## Forkhead box protein O3 (FOXO3), Homo sapiens

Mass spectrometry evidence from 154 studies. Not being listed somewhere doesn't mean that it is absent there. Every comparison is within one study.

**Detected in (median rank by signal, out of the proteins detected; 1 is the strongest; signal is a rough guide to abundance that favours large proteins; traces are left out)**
• NCI-H929 cells  rank 1400 of 8500 (1 study)
• AMO-1 cells  rank 1400 of 5300 (1 study)
• bone marrow reticulocytes  rank 850 of 1700 (1 study)
• MM.1S cells  rank 1600 of 5400 (7 studies, 640 to 2200)
• JJN-3 cells  rank 2300 of 8400 (1 study)
• bone marrow plasma cells  rank 1600 of 3900 (1 study)
• Hs 578T cells  rank 2000 of 5500 (1 study)
• transplanted colon organoids  rank 1900 of 4700 (1 study)
• KMS-34 cells  rank 2400 of 4700 (1 study)
• LP-1 cells  rank 3300 of 8100 (1 study)
• neutrophils  rank 2600 of 5000 (1 study)
• LNCaP cells  rank 3000 of 6100 (2 studies, 1700 to 4200)
• urothelial tumor cells  rank 2300 of 3700 (1 study)
• urothelial tumoroids  rank 2400 of 3800 (1 study)
• mammary epithelial and breast cancer cell lines  rank 2600 of 4300 (1 study)
• colon organoids  rank 3400 of 6800 (1 study)
• VCaP cells  rank 3500 of 7100 (1 study)
• tumor  rank 3300 of 6200 (1 study)
• LNCaP AI cells  rank 3400 of 6700 (1 study)
• bronchial epithelial cells (Homo sapiens with Severe acute respiratory syndrome coronavirus 2)  rank 3100 of 5400 (1 study)
• differentiated neural progenitor cells  rank 3300 of 5900 (1 study)
• luminal progenitor cells  rank 3300 of 5800 (1 study)
• bronchial epithelial cells (Homo sapiens with Severe acute respiratory syndrome-related coronavirus)  rank 3200 of 5400 (1 study)
• breast tumor  rank 3600 of 6700 (1 study)
• OPM-2 cells  rank 4000 of 8100 (1 study)
• articular chondrocytes  rank 3800 of 7200 (1 study)
• MEG-01 cells  rank 3900 of 7400 (1 study)
• iPSC-derived retinal pigment epithelium  rank 4000 of 7600 (1 study)
• THP-1 macrophages  rank 3400 of 5200 (2 studies, 3200 to 3600)
• bronchial epithelial cells  rank 3600 of 5500 (1 study)
• dermal fibroblasts  rank 3700 of 5800 (2 studies, 3500 to 3900)
• HEK293 cells  rank 4300 of 7700 (14 studies, middle half 3800 to 4700)
• Jurkat cells  rank 4000 of 6700 (2 studies, 3600 to 4500)
• EGI-1 cells  rank 3800 of 5800 (1 study)
• MDA-MB-468 cells  rank 5200 of 11000 (1 study)
• pericytes (Homo sapiens with Severe acute respiratory syndrome coronavirus 2)  rank 4100 of 6500 (1 study)
• cerebral organoids  rank 4000 of 6100 (1 study)
• pericytes (Homo sapiens with Human immunodeficiency virus 1 with Severe acute respiratory syndrome coronavirus 2)  rank 4200 of 6500 (1 study)
• MDA-MB-231 cells  rank 4600 of 7600 (2 studies, 2700 to 6500)
• colorectal cancer organoids  rank 4100 of 6200 (1 study)
• HL-60 cells  rank 4100 of 5900 (1 study)
• glioma stem cells  rank 4500 of 7000 (1 study)
• WM239A cells  rank 4500 of 7100 (1 study)
• SK-MEL-28 cells  rank 5600 of 11000 (1 study)
• iPSC-derived neuronal cells  rank 4700 of 7600 (1 study)
• 1321N1 cells  rank 5700 of 11000 (1 study)
• BT-549 cells  rank 4800 of 7500 (1 study)
• BT-20 cells  rank 5000 of 8100 (1 study)
• HEK293T cells  rank 4700 of 7200 (13 studies, middle half 3800 to 5100)
• BT-474 cells  rank 5000 of 8000 (2 studies, 3700 to 6400)
• NB1 cells  rank 4600 of 6700 (1 study)
• bone marrow mesenchymal stem cells  rank 4800 of 7100 (1 study)
• iPSC-derived macrophages  rank 5400 of 9100 (1 study)
• Flp-In 293 cells  rank 5000 of 7700 (1 study)
• iPSC-derived neural cells  rank 5200 of 8300 (1 study)
• fibroblasts  rank 4900 of 7300 (1 study)
• GSC456 glioblastoma stem cells  rank 4800 of 7000 (1 study)
• ovarian tumor  rank 5400 of 8900 (1 study)
• HT-29 cells  rank 5000 of 7500 (1 study)
• SH-SY5Y cells  rank 5300 of 8400 (4 studies, 3400 to 6200)
• fibroblasts (Homo sapiens with Murine respirovirus)  rank 4900 of 7300 (1 study)
• iPSC-derived astrocytes (Homo sapiens with JC polyomavirus)  rank 5000 of 7600 (1 study)
• cultured breast cell line  rank 4800 of 6900 (1 study)
• Huh7 cells  rank 6100 of 11000 (1 study)
• T-REx-293 cells  rank 5600 of 8900 (1 study)
• urothelial cells  rank 5100 of 7500 (1 study)
• HCT116 cells  rank 5400 of 8400 (4 studies, 4000 to 6000)
• MCF7 and T47D cells  rank 5200 of 7400 (1 study)
• urothelial cells (Homo sapiens with BK polyomavirus)  rank 5200 of 7500 (1 study)
• lentoid bodies  rank 5700 of 8700 (1 study)
• induced pluripotent stem cells  rank 5400 of 7900 (1 study)
• SW620 cells  rank 5500 of 7900 (1 study)
• D283 Med cells  rank 6000 of 9600 (1 study)
• SNU-C5 cells  rank 5500 of 8000 (1 study)
• PC-3 cells  rank 5900 of 9000 (1 study)
• SNU-C5 cells (Homo sapiens with Escherichia coli)  rank 6000 of 9100 (1 study)
• SEM cells  rank 5700 of 8100 (1 study)
• HEK293 Flp-In cells  rank 5800 of 8400 (1 study)
• NCI-H660 cells  rank 6200 of 9500 (1 study)
• kidney tubular epithelial cells  rank 6100 of 9200 (1 study)
• KCNR cells  rank 6100 of 8700 (1 study)
• colorectal tumor  rank 6700 of 10000 (1 study)
• prostate cancer cells  rank 6600 of 9600 (1 study)
• LS180 cells  rank 7100 of 11000 (1 study)
• Merkel cell carcinoma xenograft tumor (Homo sapiens with Mus musculus)  rank 7400 of 11000 (1 study)

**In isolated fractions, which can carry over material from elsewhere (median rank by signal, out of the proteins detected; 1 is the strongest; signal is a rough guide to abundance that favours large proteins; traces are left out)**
• MM.1S cells, cell surface  rank 780 of 2900 (1 study)

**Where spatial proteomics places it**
• nucleus  NCI-H1568 cells
• cytosol  NCI-H2009 cells
• cytosol, including cytoskeleton  NCI-H322 cells

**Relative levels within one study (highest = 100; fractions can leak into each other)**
• haematopoietic and lymphoid cancer cell lines 100, large intestine cancer cell lines 62, breast cancer cell lines 58, esophagus cancer cell lines 53, down to biliary tract cancer cell lines 17
• MCF7 cells 100, HCC1937 cells 93, HCC1187 cells 86, HCC1954 cells 71, down to SK-BR-3 cells 29
• BT-20 cells 100, HCC1419 cells 72, MCF7 cells 70, SUM149PT cells 41, down to MDA-MB-157 cells 25
• HCC1937 cells 100, MDA-MB-468 cells 73, HCC1599 cells 69, SUM185PE cells 64, down to HCC2157 cells 42
• SEM cells 100, ALL-PO cells 78, REH cells 77, ALL-SIL cells 75, down to COG-LL-356h cells 20
• bone marrow reticulocytes 100, reticulocytes 21
• fractions of neural stem cells: nucleus 100, whole 36, cytosol 27

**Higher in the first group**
• human A375 melanoma cells | gemcitabine (20 nM, 24 h) vs untreated | 1.6-fold (n=3)
• human A375 melanoma cells | vemurafenib (24 h) vs untreated | 1.7-fold (n=3)
• human bone marrow reticulocytes vs human circulating reticulocytes isolated from peripheral blood | bone marrow (immature) reticulocytes vs circulating reticulocytes | 3.8-fold (n=4)
• human CHLA-10 Ewing sarcoma cells with doxycycline-inducible EWSR1-FLI1 shRNA | doxycycline-induced EWSR1-FLI1 knockdown vs untreated | 1.6-fold (n=3)
• embryoid bodies differentiated from human H9 embryonic stem cells vs human H9 embryonic stem cells | embryoid body differentiation vs undifferentiated stem cells | 1.4-fold (n=3)
• embryoid bodies differentiated from human HS980 embryonic stem cells vs human HS980 embryonic stem cells | embryoid body differentiation vs undifferentiated stem cells | 1.8-fold (n=3)
• FACS-sorted erythroid cells from in vitro differentiation of human CD34+ hematopoietic stem and progenitor cells | polychromatophilic stage vs late basophilic stage | 2.1-fold (n=4)
• FACS-sorted erythroid cells from in vitro differentiation of human CD34+ hematopoietic stem and progenitor cells | orthochromatic stage vs polychromatophilic stage | 2.7-fold (n=4)
• human HCT116 cells with auxin-inducible degron-tagged UPF1 | auxin-induced UPF1 depletion (18 h) vs DMSO | 1.6-fold (n=5)
• human HCT116 cells with auxin-inducible degron-tagged UPF1 | auxin-induced UPF1 depletion (24 h) vs DMSO | 2.5-fold (n=4)
• human HEK293T cells | cysteine-free medium vs complete medium (24 h) | 1.6-fold (n=4)
• human HT29 colorectal cancer cells | PHD2 and GSTP1 double knockout vs control | 1.6-fold (n=3)
• human LNCaP cells grown in charcoal-stripped serum medium | 10 nM R1881 vs ethanol vehicle | 1.7-fold (n=3)
• human MCF7 breast cancer cells | long-term estrogen-deprived (LTED) vs parental, both serum-starved and unstimulated | 1.7-fold (n=3)
• human MCF7 breast cancer cells | long-term estrogen-deprived (LTED) cells in their own estrogen-free medium vs parental cells in normal medium | 1.8-fold (n=3)
• human MCF7 breast cancer cells | long-term estrogen deprivation vs parental regular medium | 1.6-fold (n=3)
• human NB1 neuroblastoma cells | ALKAL2 with lorlatinib vs ALKAL2 alone, 24 h | 1.7-fold (n=2)
• human NCI-H1944 lung adenocarcinoma cells | IFN-γ (48 h) vs no IFN-γ, both with negative control siRNA | 1.7-fold (n=3)
• human NCI-H1944 lung adenocarcinoma cells | IFN-γ (48 h) vs no IFN-γ, both with PTP4A1 siRNA | 1.5-fold (n=3)
• primary proximal tubular epithelial cells cultured from human kidney | hypoxia (1% O2, 24 h) vs normoxia (20% O2, 24 h) | 1.4-fold (n=3)
• human ReNcell neural stem cells differentiated into neurons | day 3 vs day 0 of neuronal induction, 2D culture | 1.6-fold (n=2)
• human ReNcell neural stem cells differentiated into neurons | day 8 vs day 0 of neuronal induction, 2D culture | 1.7-fold (n=2)
• human SH-SY5Y neuroblastoma cells | differentiated vs undifferentiated, wild type | 1.7-fold (n=3)
• human VCaP prostate cancer cells after 2 days in hormone-deprived medium | 1 nM R1881 for 14 h vs DMSO | 1.7-fold (n=3)

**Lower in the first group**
• human 22Rv1 prostate cancer cells vs human RWPE-1 benign prostate epithelial cells | 22Rv1 prostate cancer cells vs benign RWPE-1 cells, both in MEM | 1.6-fold (n=3)
• human GSC456 glioblastoma stem cells | YRDC knockdown vs control knockdown, both in high threonine medium | 1.4-fold (n=4)
• human HEK293 cells | BI03058451 (1 µM, 24 h) vs DMSO | 1.4-fold (n=3)
• human HEK293 cells | cycloheximide (100 µg/ml, 24 h) vs DMSO | 1.3-fold (n=3)
• human HEK293 cells | CC-885 (1 µM, 24 h) vs DMSO | 1.3-fold (n=3)
• human HEK293T cells | NDUFB10 knockout vs wild type | 1.9-fold (n=3)
• human HEK293T cells | miR-34a vs negative control siRNA | 1.4-fold (n=5)
• human HEK293T cells | abasic-modified miR-34a vs negative control siRNA | 1.4-fold (n=5)
• human HEK293T cells | MLN4924 vs DMSO in complete medium | 1.7-fold (n=4)
• human HMC3 microglial cells | narciclasine (24 h) vs DMSO | 2.6-fold (n=3)
• human HMC3 microglial cells | Torin2 (24 h) vs DMSO | 1.8-fold (n=3)
• proliferative early-passage human IMR90 lung fibroblasts | DMAG-17 (3 days) vs untreated | 1.7-fold (n=3)
• H9 human embryonic stem cells differentiating into induced neurons by NGN2 induction | day 1 vs day 0 of neuronal differentiation | 1.6-fold (n=2)
• H9 human embryonic stem cells differentiating into induced neurons by NGN2 induction | day 2 vs day 0 of neuronal differentiation | 1.6-fold (n=2)
• human K562 leukemia cells | CDS2 knockout vs control sgRNA | 1.5-fold (n=4)
• human K562 chronic myeloid leukemia cells and their imatinib-resistant derivative ImR | imatinib-resistant ImR vs parental K562, both drug-free | 1.4-fold (n=4)
• human MCF7 breast cancer cells | tamoxifen-resistant (TAMR) vs parental, both serum-starved and unstimulated | 1.9-fold (n=3)
• human MM.1S multiple myeloma cells | E14 (1 µM, 18 h) vs DMSO | 2-fold (n=4)
• human NB1 neuroblastoma cells | ALKAL2 (24 h) vs untreated | 1.9-fold (n=2)
• human PANC-1 pancreatic cancer cells | PRLX-93936 (500 nM, 10 h) vs DMSO | 2.2-fold (n=3)
• human PaTu-8902 pancreatic cancer cells | 5 uM brequinar (24 h) vs DMSO | 1.5-fold (n=3)
• human PaTu-8902 pancreatic cancer cells | 500 nM brequinar (7 days) vs DMSO | 1.5-fold (n=3)
• human PaTu-8902 pancreatic cancer cells | 5 uM brequinar (7 days) vs DMSO | 1.5-fold (n=3)
• human PaTu-8988T pancreatic cancer cells | 500 nM brequinar (24 h) vs DMSO | 1.4-fold (n=3)
• human PaTu-8988T pancreatic cancer cells | 5 uM brequinar (24 h) vs DMSO | 2.1-fold (n=3)
• human ReNcell neural stem cells differentiated into neurons | day 18 vs day 0 of neuronal induction, 3D culture | 1.6-fold (n=2)
• in vitro differentiated human SGBS adipocytes | rosiglitazone vs DMSO (8 days) | 1.6-fold (n=3)
• in vitro differentiated human SGBS adipocytes | 10 µM TBBPA vs DMSO (8 days) | 2.7-fold (n=4)
• in vitro differentiated human SGBS adipocytes | 10 µM TCBPA vs DMSO (8 days) | 1.5-fold (n=4)
• PMA-differentiated human THP-1 macrophages | MVA infection (12 h) vs mock-infected (12 h) | 1.4-fold (n=2)
• PMA-differentiated human THP-1 macrophages | MVA infection with cytosine arabinoside (12 h) vs mock-infected (12 h) | 1.5-fold (n=2)

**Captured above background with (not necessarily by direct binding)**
• anti-HA pull-downs from human cultured cells arrested in mitosis with nocodazole and treated with BI-2536 | PLK1-3HA pull-down vs control pull-down | quantified only in PLK1-3HA (n=6)
• streptavidin pull-downs of biotinylated proteins from human Flp-In T-REx HEK293 cells | TurboID-SCAPER pull-down vs untagged cells, both with combretastatin A4 | 2.3-fold (n=2)
• pull-downs with recombinant AMP-Rlig1 from lysates of human HEK293 Rlig1-knockout cells vs pull-downs with beads alone from lysates of human HEK293 Rlig1-knockout cells | AMP-Rlig1 pull-down vs bead control, unstressed cells | quantified only in AMP-Rlig1 (n=3)
• pull-downs with recombinant K57A-Rlig1 from lysates of human HEK293 Rlig1-knockout cells vs pull-downs with beads alone from lysates of human HEK293 Rlig1-knockout cells | K57A-Rlig1 pull-down vs bead control, unstressed cells | quantified only in K57A-Rlig1 (n=3)
• streptavidin pull-downs of biotinylated proteins from human HEK293T cells | APEX2-HspB2 with equimolar HspB3 vs APEX2-NLS control | 2.4-fold (n=2)
• BioID streptavidin pull-downs from human HEK293T cells | TRMT112-BirA* pull-down vs BirA* alone | 3.7-fold (n=5)
• streptavidin pull-downs of biotinylated proteins from human MRC-5/hTERT lung fibroblasts expressing TurboID fusions | IRF9-TurboID vs TurboID-GFP, both with IFN-α2 for 120 min | 4.2-fold (n=3)

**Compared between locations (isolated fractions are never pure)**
• Homo sapiens | immortalized HCMEC/D3 cells vs primary HBMVEC | 8.9-fold higher (n=3)
• human neural stem cells | nucleus vs whole cell input | 2.4-fold higher (n=4)
• human neural stem cells | nucleus vs cytosol | 3-fold higher (n=4)

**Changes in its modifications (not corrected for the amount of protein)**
• S12 phosphorylation (O43524): human skin-derived mast cells cultured from skin | SCF (8 min) vs untreated | 2.8-fold higher (n=3)
• S12 phosphorylation (O43524): human skin-derived mast cells cultured from skin | SCF (30 min) vs untreated | 3.4-fold higher (n=3)
• S12 phosphorylation (O43524): human skin-derived mast cells cultured from foreskin tissue | SCF (8 min) vs untreated | 2.8-fold higher (n=3)
• S12 phosphorylation (O43524): human skin-derived mast cells cultured from foreskin tissue | SCF (30 min) vs untreated | 3.4-fold higher (n=3)
• S253 phosphorylation (O43524): human BL-2 Burkitt lymphoma cells | 30 min anti-IgM stimulation vs unstimulated, both with DMSO solvent | 1.4-fold higher (n=2)
• S253 phosphorylation (O43524): human NCI-H358 lung cancer cells | MRTX1257 (24 h) vs DMSO | 1.6-fold lower (n=4)
• S253 phosphorylation (O43524): human HaCaT cells | 10% serum (10 min) vs untreated | 2.9-fold higher (n=4)
• S253 phosphorylation (O43524): human MM.1S multiple myeloma cells | 18 nM carfilzomib (24 h) vs DMSO | 5.9-fold lower (n=3)
• S253 phosphorylation (O43524): human retinal pigment epithelial cells | USP7 inhibitor (4 h) vs untreated | 1.4-fold higher (n=2)
• S253 phosphorylation (O43524): human retinal pigment epithelial cells | okadaic acid vs untreated | 2.6-fold higher (n=3)
• S253 phosphorylation (O43524): human RPE1 epithelial cells | DYRK1B-SFB overexpression (doxycycline, 36 h) vs DYRK1B control line | 1.4-fold higher (n=2)
• S253 phosphorylation (O43524): human RPE-1 retinal pigment epithelial cells | kinase-dead DYRK1A(K188R)-SFB vs wild-type DYRK1A-SFB overexpression | 1.4-fold higher (n=4)
• S253 phosphorylation (O43524): human skin-derived mast cells cultured from skin | SCF (8 min) vs untreated | quantified only in SCF 8 min (n=3)
• S253 phosphorylation (O43524): human skin-derived mast cells cultured from skin | SCF (30 min) vs untreated | quantified only in SCF 30 min (n=3)
• S253 phosphorylation (O43524): human skin-derived mast cells cultured from foreskin tissue | SCF (8 min) vs untreated | quantified only in SCF 8 min (n=3)
• S253 phosphorylation (O43524): human skin-derived mast cells cultured from foreskin tissue | SCF (30 min) vs untreated | quantified only in SCF 30 min (n=3)
• S253 phosphorylation (O43524): human pluripotent stem cells differentiating into cerebral organoids | 4 days vs 0 min of differentiation | 2.1-fold higher (n=4)
• S253 phosphorylation (O43524): human pluripotent stem cells differentiating into cerebral organoids | 8 days vs 0 min of differentiation | 4.3-fold higher (n=4)
• S253 phosphorylation (O43524): human SW-480 colorectal adenocarcinoma cells | LB-100 (4 µM, 12 h) vs untreated | 2.5-fold higher (n=4)
• S280 phosphorylation (O43524): FACS-sorted erythroid cells from in vitro differentiation of human CD34+ hematopoietic stem and progenitor cells | orthochromatic stage vs polychromatophilic stage | 4.3-fold higher (n=4)
• S280 phosphorylation (O43524): human OVCAR5 ovarian cancer cells | cisplatin for 24 h vs untreated, V5-CT45 cells | 2-fold higher (n=4)
• S284 phosphorylation (O43524): FACS-sorted erythroid cells from in vitro differentiation of human CD34+ hematopoietic stem and progenitor cells | orthochromatic stage vs polychromatophilic stage | 4.5-fold higher (n=4)
• S284 phosphorylation (O43524): human MIA PaCa-2 pancreatic cancer cells | MRTX1257 (24 h) vs DMSO | 1.3-fold higher (n=4)
• S284 phosphorylation (O43524): human RPE-1 retinal pigment epithelial cells | DYRK1A(WT)-SFB overexpression vs parental | 1.8-fold lower (n=4)
• S284 phosphorylation (O43524): human RPE-1 retinal pigment epithelial cells | kinase-dead DYRK1A(K188R)-SFB vs wild-type DYRK1A-SFB overexpression | 1.7-fold higher (n=4)
• S284 phosphorylation (O43524): human pluripotent stem cells differentiating into cerebral organoids | 8 days vs 0 min of differentiation | 1.6-fold higher (n=4)
• S284 phosphorylation (O43524): human SW-480 colorectal adenocarcinoma cells | LB-100 (4 µM, 12 h) vs untreated | 1.8-fold higher (n=4)
• S294 phosphorylation (O43524): human BT-474 cells | 10% serum (10 min) vs untreated | 1.6-fold higher (n=4)
• S294 phosphorylation (O43524): human cardiac myocytes (HCM) in culture | 10% serum (10 min) vs untreated | 1.5-fold higher (n=4)
• S294 phosphorylation (O43524): human MM.1S multiple myeloma cells | 18 nM carfilzomib (24 h) vs DMSO | 4.6-fold lower (n=3)
• S299 phosphorylation (O43524): human BT-474 cells | 10% serum (10 min) vs untreated | 5.1-fold lower (n=4)
• S299 phosphorylation (O43524): human RPE1 epithelial cells | DYRK1B-SFB overexpression (doxycycline, 36 h) vs DYRK1B control line | 3.3-fold lower (n=2)
• S311 phosphorylation (O43524): human cardiac myocytes (HCM) in culture | 10% serum (10 min) vs untreated | 9.5-fold higher (n=4)
• S311 phosphorylation (O43524): human DLD-1 cells | 10% serum (10 min) vs untreated | 1.6-fold higher (n=4)
• S311 phosphorylation (O43524): human HaCaT cells | 10% serum (10 min) vs untreated | 5.3-fold higher (n=4)
• S311 phosphorylation (O43524): human HEK293 cells | MK2206 Akt inhibitor vs DMSO, both with IGF1 | 2.1-fold lower (n=3)
• S413 phosphorylation (O43524): human BT-474 cells | 10% serum (10 min) vs untreated | 2.5-fold lower (n=4)
• S413 phosphorylation (O43524): human HCT116 cells | Salmonella infection (30 min) vs uninfected | 5.1-fold higher (n=3)
• S413 phosphorylation (O43524): human HCT116 cells | Salmonella infection (2 h) vs uninfected | 2.5-fold higher (n=3)
• S413 phosphorylation (O43524): human HCT116 cells | Salmonella infection for 2 h vs 30 min | 1.8-fold lower (n=3)
• S413 phosphorylation (O43524): human OVCAR5 ovarian cancer cells | cisplatin for 24 h vs untreated, V5 control cells | quantified only in V5 untreated (n=4)
• S413 phosphorylation (O43524): CMAS knockout THP-1 macrophages stimulated with LPS | soluble Siglec-9 glycopolypeptide vs vehicle, both with LPS for 5 min | 1.3-fold higher (n=3)
• S413 phosphorylation (O43524): CMAS knockout THP-1 macrophages stimulated with LPS | lipid-tethered Siglec-9 glycopolypeptide vs vehicle, both with LPS for 5 min | 2.3-fold higher (n=3)
• S425 phosphorylation (O43524): human cardiac myocytes (HCM) in culture | 10% serum (10 min) vs untreated | 1.9-fold higher (n=4)
• S425 phosphorylation (O43524): human DLD-1 cells | 10% serum (10 min) vs untreated | 59-fold higher (n=4)
• S425 phosphorylation (O43524): human HCT116 cells | Salmonella infection (30 min) vs uninfected | 1.5-fold higher (n=3)
• S439 phosphorylation (O43524): human HCT116 cells | Salmonella infection (30 min) vs uninfected | 7.1-fold higher (n=3)
• S439 phosphorylation (O43524): human HCT116 cells | Salmonella infection (2 h) vs uninfected | 2.1-fold higher (n=3)
• S439 phosphorylation (O43524): human HCT116 cells | Salmonella infection for 2 h vs 30 min | 3.2-fold lower (n=3)
• S553 phosphorylation (O43524): human cardiac myocytes (HCM) in culture | 10% serum (10 min) vs untreated | 21-fold higher (n=4)
• S7 phosphorylation (O43524): human cardiac myocytes (HCM) in culture | 10% serum (10 min) vs untreated | 3.7-fold lower (n=4)
• S7 phosphorylation (O43524): human DLD-1 cells | 10% serum (10 min) vs untreated | 2.5-fold lower (n=4)
• S7 phosphorylation (O43524): human HaCaT cells | 10% serum (10 min) vs untreated | 4.6-fold lower (n=4)
• S7 phosphorylation (O43524): human HCT116 cells | Salmonella infection (30 min) vs uninfected | 2.2-fold lower (n=3)
• S7 phosphorylation (O43524): human HepG2 cells | 10% serum (10 min) vs untreated | 1.5-fold lower (n=4)
• S7 phosphorylation (O43524): human SU-DHL-4 cells | additional 10% serum (10 min) vs untreated | 2.2-fold higher (n=4)
• S7 and/or S12 phosphorylation (O43524): human 59M ovarian cancer cells | CT45 siRNA vs control siRNA, untreated | 1.8-fold lower (n=4)
• S7 and/or S12 phosphorylation (O43524): human 59M ovarian cancer cells | CT45 siRNA vs control siRNA, carboplatin | 2.1-fold lower (n=4)
• S7 and/or S12 phosphorylation (O43524): human Jurkat T cells | activation for 6 h vs unstimulated | 4.1-fold higher (n=3)
• S7 and/or S12 phosphorylation (O43524): human Jurkat T cells | activation for 18 h vs unstimulated | 2.1-fold higher (n=3)
• T296 phosphorylation (O43524): human HEK293 cells | MK2206 Akt inhibitor vs DMSO, both with IGF1 | 2.2-fold higher (n=3)
• T32 phosphorylation (O43524): human BL-2 Burkitt lymphoma cells | 30 min anti-IgM stimulation vs unstimulated, both with DMSO solvent | 1.6-fold higher (n=2)
• T32 and/or S43 phosphorylation (O43524): human SH-SY5Y neuroblastoma cells, serum-starved for 4 h | 1Ins analog (10 nM, 15 min) vs unstimulated | quantified only in 1Ins analog (n=6)
• T427 phosphorylation (O43524): human retinal pigment epithelial cells | okadaic acid vs untreated | 1.3-fold lower (n=3)